Small molecules identified in mouse aorta by LC-MS/MS

Aortas were taken from mice kept for 10 weeks in either normal air or intermittent hypoxia, in which oxygen is repeatedly lowered and restored. This exposure is a common model of the oxygen swings in obstructive sleep apnea, which is linked to vascular disease. Compounds were named by matching fragment spectra to reference libraries, and both exposure groups are combined here.

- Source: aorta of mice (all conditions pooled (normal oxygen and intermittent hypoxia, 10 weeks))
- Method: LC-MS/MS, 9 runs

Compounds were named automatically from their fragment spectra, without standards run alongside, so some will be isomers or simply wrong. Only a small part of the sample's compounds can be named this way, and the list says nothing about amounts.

| Metabolite | Runs found in |
| --- | --- |
| CAR 2:0 | 9/9 |
| Pantothenic acid | 9/9 |
| Taurine | 9/9 |
| Glutamine | 7/9 |
| Benzoylcarnitine | 6/9 |
| N6-Succinyladenosine | 4/9 |
| Arginine | 3/9 |
| Glutamic acid | 3/9 |
| Inosine | 2/9 |
| Riboflavin | 2/9 |

Taurine, acetylcarnitine (CAR 2:0) and pantothenic acid, the vitamin precursor of coenzyme A, were found in every run, which fits taurine's abundance in vascular tissue and the role of carnitine and coenzyme A in fatty-acid handling. The list is limited to confidently matched compounds and leaves out most central metabolites. Vessel segments can carry residual blood, so some compounds may come partly from plasma.